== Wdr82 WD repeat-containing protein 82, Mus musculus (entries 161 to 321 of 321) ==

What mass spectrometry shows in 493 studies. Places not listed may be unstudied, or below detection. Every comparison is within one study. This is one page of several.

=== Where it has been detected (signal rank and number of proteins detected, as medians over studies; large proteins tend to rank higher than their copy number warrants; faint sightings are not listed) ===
- Paneth cells — #2100 of 4600 (1 study)
- pre-B cells — #1700 of 3000 (2 studies, 1400 to 2100)
- granulosa cells — #1800 of 3200 (1 study)
- colon epithelium (Mus musculus with Citrobacter rodentium) — #2500 of 6300 (1 study)
- cortical thymic epithelial cells — #1700 of 2900 (1 study)
- Hoxb8-derived neutrophils — #2000 of 3900 (1 study)
- forearm bone — #2600 of 6400 (1 study)
- mast cells — #2600 of 6600 (1 study)
- hippocampal graft (Homo sapiens with Mus musculus) — #2800 of 7600 (1 study)
- brown adipose tissue — #2700 of 7000 (2 studies, 1700 to 3800)
- femur — #2600 of 6200 (1 study)
- Y1 cells — #1900 of 3400 (1 study)
- lung — #2600 of 6300 (14 studies, middle half 2100 to 3200)
- heart left ventricle — #2400 of 5000 (3 studies, 1600 to 2700)
- NIH-3T3 cells — #2400 of 5300 (6 studies, 1500 to 3600)
- brain — #2600 of 6000 (27 studies, middle half 2100 to 3100)
- jejunum — #2500 of 5400 (3 studies, 2400 to 2700)
- muscle satellite cells — #1700 of 2700 (1 study)
- distal colon — #2600 of 6000 (1 study)
- pancreas — #2900 of 7400 (2 studies, 2200 to 3600)
- 3T3-L1 adipocytes — #1800 of 3000 (1 study)
- inhibitory forebrain neurons — #2100 of 3800 (1 study)
- pelvis — #2700 of 6100 (1 study)
- brain endothelial cells — #2400 of 4900 (4 studies, 1300 to 3000)
- glomeruli — #3400 of 9700 (1 study)
- gastric epithelial cells — #2300 of 4400 (1 study)
- proximal colon — #2700 of 5900 (1 study)
- stomach — #3000 of 7700 (3 studies, 2800 to 4000)
- colon — #2600 of 5700 (6 studies, 1500 to 3500)
- liver endothelial cells — #2200 of 4100 (1 study)
- astrocytes — #2900 of 6800 (2 studies, 2600 to 3200)
- iKras PDAC cells — #2500 of 5100 (1 study)
- cerebral cortex — #2800 of 6300 (11 studies, middle half 1700 to 2900)
- intestinal epithelial cells — #3000 of 7300 (1 study)
- skin fibroblasts — #2600 of 5400 (1 study)
- peripheral nerve — #1900 of 2900 (1 study)
- MIN6 cells — #2700 of 5600 (2 studies, 1900 to 3500)
- hippocampal neurons — #3100 of 7300 (2 studies, 2900 to 3300)
- C2C12 myotubes — #2200 of 3800 (3 studies, 1800 to 3200)
- Hoxb8-derived macrophages — #2600 of 5100 (2 studies, 2400 to 2800)
- small intestine epithelium — #2400 of 4200 (2 studies, 2300 to 2500)
- cancer-associated fibroblasts — #2700 of 5500 (1 study)
- alveolar macrophages — #2300 of 4000 (1 study)
- glomerulus — #2900 of 6300 (3 studies, 2400 to 4700)
- osteoclasts — #2200 of 3400 (1 study)
- induced regulatory T cells — #2300 of 3800 (1 study)
- colon epithelial cells — #2900 of 5800 (4 studies, 1900 to 3900)
- cortico-hippocampal neurons — #2300 of 3800 (1 study)
- hippocampus — #2700 of 5000 (23 studies, middle half 2400 to 3200)
- prefrontal cortex — #3000 of 6300 (2 studies, 2900 to 3100)
- Th2 cells — #3200 of 7200 (2 studies, 1300 to 5100)
- cortex — #2500 of 4200 (1 study)
- Hepa 1-6 cells — #3000 of 6100 (2 studies, 2000 to 4000)
- pancreatic islets — #3200 of 7200 (4 studies, 2600 to 3800)
- kidney — #3000 of 5900 (12 studies, middle half 2700 to 3400)
- hippocampal CA pyramidal cell layer — #2400 of 3800 (1 study)
- sciatic nerve — #3200 of 6700 (4 studies, 2000 to 4600)
- reprogrammed hepatocytes — #2400 of 3800 (1 study)
- liver — #3000 of 5900 (38 studies, middle half 2400 to 3500)
- kidney tubules — #3100 of 6100 (2 studies, 2700 to 3400)
- large intestine — #3400 of 7300 (1 study)
- back skin — #2400 of 3600 (1 study)
- peritoneal mast cells — #2700 of 4700 (1 study)
- pericytes — #2800 of 5000 (1 study)
- corpus callosum — #2900 of 5100 (2 studies, 2700 to 3200)
- hepatoma cells — #3800 of 8600 (1 study)
- peritoneal exudate cells — #2800 of 4700 (1 study)
- heart — #2800 of 4800 (9 studies, middle half 2700 to 3000)
- dorsal root ganglion — #3700 of 7900 (3 studies, 3400 to 3700)
- nucleus pulposus — #2700 of 4300 (1 study)
- paw skin — #3500 of 6900 (2 studies, 3300 to 3800)
- forebrain — #3700 of 7600 (1 study)
- nucleus accumbens — #3200 of 5400 (1 study)
- gonadal adipose tissue — #3500 of 6400 (1 study)
- hypothalamus — #3600 of 6700 (4 studies, 2400 to 4300)
- epididymal white adipose tissue — #3000 of 4800 (3 studies, 2500 to 3800)
- cortical GFP-negative cells — #3000 of 4700 (1 study)
- striatum — #4000 of 7800 (3 studies, 2500 to 4300)
- macrophages — #3400 of 5500 (2 studies, 3000 to 3800)
- dentate gyrus — #3200 of 4700 (1 study)
- intestine — #4100 of 7600 (3 studies, 3100 to 5100)
- cardiomyocytes — #3700 of 5800 (2 studies, 3300 to 4000)
- gonadal white adipocytes — #4400 of 7600 (1 study)
- right atrium — #3800 of 5500 (1 study)
- mini-oocytes — #4000 of 6000 (1 study)
- E0771 cells — #4100 of 6000 (1 study)

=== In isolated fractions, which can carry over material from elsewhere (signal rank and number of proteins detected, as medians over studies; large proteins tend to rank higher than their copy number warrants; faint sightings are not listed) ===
- brain, nucleus — #220 of 3100 (1 study)
- brain, pericentric heterochromatin — #320 of 2800 (1 study)
- liver, nucleus — #320 of 2800 (1 study)
- brain microvessels, microvascular fragments — #620 of 9100 (1 study)
- pluripotent stem cells, chromatin — #650 of 5600 (1 study)
- C2C12 cells, nucleus — #670 of 5800 (1 study)
- liver, pericentric heterochromatin — #430 of 2100 (1 study)
- embryonic stem cells, chromatin — #610 of 3500 (5 studies, 490 to 820)
- early differentiated embryonic stem cells, chromatin — #690 of 4200 (1 study)
- embryonic fibroblasts, chromatin gradient fraction 4 — #480 of 1900 (1 study)
- embryonic stem cells, nuclear extract — #630 of 3200 (2 studies, 510 to 750)
- forebrain excitatory neurons, nucleus — #540 of 2100 (1 study)
- pachytene/diplotene/diakinesis spermatocytes, chromatin — #600 of 2000 (1 study)
- epiblast stem cells, chromatin — #870 of 4000 (1 study)
- embryonic stem cells, nucleus — #1000 of 5400 (2 studies, 990 to 1100)
- retina outer nuclear layer, outer nuclear layer — #870 of 3200 (1 study)
- cerebral cortex, cytosol — #1600 of 8200 (1 study)
- hippocampus, cytosol — #1600 of 7800 (1 study)
- brain endothelial cells, extracellular vesicles — #1300 of 4900 (1 study)
- cortical neuron soma, soma — #1400 of 5800 (1 study)
- bone marrow neutrophils, neutrophil extracellular traps — #1300 of 4600 (1 study)
- mesothelial cells, membranes — #1500 of 6000 (1 study)
- small intestinal epithelial cells, membranes — #1700 of 6400 (1 study)
- bone marrow, cytoplasm — #2300 of 8000 (1 study)
- bone marrow, membranes — #2600 of 8900 (1 study)

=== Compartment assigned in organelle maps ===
- nucleus, non-chromatin — E14TG2a cells
- nucleus — liver

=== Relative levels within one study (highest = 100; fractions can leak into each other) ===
- metaphase II oocytes 100, germinal vesicle oocytes 81, 1-cell embryo 78, 2-cell embryo 75, down to blastocyst 7
- glomerular endothelial cells 100, mesangial cells 87, podocytes 36
- 4-cell embryo 100, MII oocytes 98, late 1-cell embryo 95, late 2-cell embryo 93, down to blastocyst 25
- microglia 100, cultured microglia 28, BV-2 cells 26
- brain 100, bone marrow 99, spleen 92, stomach 80, down to subcutaneous white adipose tissue 48
- fractions of 4T1 cells: small extracellular vesicles 100, large extracellular vesicles 43, 2800 g pellet 25, blebbisomes 24

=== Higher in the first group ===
- valinomycin vs vehicle — mouse NIH-3T3 fibroblasts — quantified only in Valinomycin (n=3)
- postnatal day 10 vs day 5 — oocytes isolated from mouse ovaries — 1.6× (n=6)
- postnatal day 15 vs day 10 — oocytes isolated from mouse ovaries — 5× (n=6)
- p300/CBP double knockout (day 5) vs wild type — tibialis anterior skeletal muscle of adult mice — 1.4× (n=3)

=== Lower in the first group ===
- 8-cell embryo vs 4-cell embryo — mouse oocytes and preimplantation embryos — 1.5× (n=3)
- smooth muscle Srf knockout vs Cre-negative control — whole aorta of Srf-floxed mice treated with tamoxifen — 1.6× (n=6)
- LPS + IL-4 stimulation vs naive — primary B cells from mouse lymph nodes, activated in culture — 1.5× (n=3)
- anti-CD40 + IL-4 (40 h) vs naive — B cells purified from lymph nodes of adult C57BL/6 mice — 1.6× (n=3)
- anti-IgM (40 h) vs naive — B cells purified from lymph nodes of adult C57BL/6 mice — 1.7× (n=3)
- anti-IgM + anti-CD40 (40 h) vs naive — B cells purified from lymph nodes of adult C57BL/6 mice — 1.7× (n=3)
- anti-IgM + anti-CD40 + IL-4 (40 h) vs naive — B cells purified from lymph nodes of adult C57BL/6 mice — 1.9× (n=3)
- anti-IgM + IL-4 (40 h) vs naive — B cells purified from lymph nodes of adult C57BL/6 mice — 1.7× (n=3)
- blastocyst vs full-grown oocyte — blastocysts from C57BL/6J female x PWK/PhJ male mice, cultured in vitro from 8-cell embryos vs full-grown oocytes of C57BL/6J female mice — 6.8× (n=2)
- sorafenib vs DMSO — C2C12 mouse myotubes — 1.6× (n=3)
- NAE1 knockout vs wild type — activated CD8+ T cells from mice — 4.5× (n=4)
- CD3/CD28 stimulation for 48 h vs not stimulated, Foxk1 knockout — CD8+ T cells from wild-type mice — 1.6× (n=4)
- day 3 vs day 0 of reprogramming, wild-type — mouse embryonic fibroblasts and early iPSC colonies during reprogramming with Yamanaka factors — 1.5× (n=3)
- 4 weeks vs 1 week of age — kidney of C57BL/6J mice — 1.9× (n=10)
- 4F mini-oocytes (day 21) vs in vivo fully grown oocytes — oocyte-like cells (mini-oocytes) induced in culture from mouse embryonic stem cells vs fully grown oocytes collected from ovaries of mice — 11× (n=3)
- 8F mini-oocytes (day 21) vs in vivo fully grown oocytes — oocyte-like cells (mini-oocytes) induced in culture from mouse embryonic stem cells vs fully grown oocytes collected from ovaries of mice — 7.4× (n=3)
- activated (CD11a-positive) vs control (CD11a-negative) CD4+ T cells, in wild-type mice — flow-sorted splenic CD4+ T cells from Plasmodium chabaudi-infected mice at day 6 of infection — 1.6× (n=3)

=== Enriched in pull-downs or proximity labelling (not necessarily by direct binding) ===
- anti-RBM5 mouse antibody pull-down vs no-antibody control, wild type — brain tissue of wild-type and R6/2 Huntington's disease model mice, co-immunoprecipitation — quantified only in WT RBM5 mouse Ab (n=4)
- anti-RBM5 rabbit antibody pull-down vs no-antibody control, wild type — brain tissue of wild-type and R6/2 Huntington's disease model mice, co-immunoprecipitation — quantified only in WT RBM5 rabbit Ab (n=4)
- anti-RBM5 mouse antibody pull-down vs no-antibody control, R6/2 model — brain tissue of wild-type and R6/2 Huntington's disease model mice, co-immunoprecipitation — quantified only in HD RBM5 mouse Ab (n=4)
- microcystin-LR beads vs empty beads, double knockout cells — microcystin-LR bead pull-downs from mouse embryonic fibroblasts — 10× (n=3)

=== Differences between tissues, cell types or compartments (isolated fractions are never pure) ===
- cerebellum vs frontal cortex — Mus musculus — 1.6× higher (n=8)
- dentate gyrus granule cells vs CA pyramidal cells — Mus musculus — 2.3× higher (n=2)
- BFP-positive vs reporter-negative cells — FACS-sorted cells from mouse embryonic stem cell-derived gastruloids — 1.6× higher (n=3)
- kidney vs brain — Mus musculus — 1.5× lower (n=2)
- kidney vs brain — Mus musculus — 1.6× lower (n=2)
- kidney vs liver, ZT4 — Mus musculus nuclear extract — 1.6× lower (n=3)
- kidney vs liver, ZT7 — Mus musculus nuclear extract — 1.8× lower (n=3)
- liver vs brain — Mus musculus — 1.6× lower (n=2)
- liver vs brain — Mus musculus — 1.4× lower (n=2)
- nucleus vs whole cell input — mouse neural stem cells — 1.8× higher (n=4)
- podocytes vs endothelial cells — Mus musculus — 2.8× lower (n=5)
- outer nuclear layer vs photoreceptor segments, in control mice — Mus musculus — 3.6× higher (n=6)
- TIS vs parental cell lysate — Mus musculus T-cell blasts — 4.9× lower (n=3)
- exosomes vs parental cell lysate — Mus musculus T-cell blasts — 1.5× lower (n=3)
- CD8+ vs CD4+ T-cell blast lysate — Mus musculus T-cell blasts — 1.6× lower (n=3)
- tendon vs central muscle — soleus muscle of mice, dissected into parts — quantified only in tendon (n=4)
- tendon vs muscle-tendon junction — soleus muscle of mice, dissected into parts — 5.9× higher (n=4)